**CDS2 – Phosphatidate cytidylyltransferase, Macaca fascicularis**

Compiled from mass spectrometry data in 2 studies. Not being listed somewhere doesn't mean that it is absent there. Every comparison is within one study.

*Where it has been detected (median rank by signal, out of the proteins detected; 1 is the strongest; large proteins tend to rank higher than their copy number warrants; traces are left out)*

- cerebral cortex	no. 1200 of 5300 (1 study)
- spinal cord	no. 1500 of 5200 (1 study)
- liver	no. 2300 of 4300 (1 study)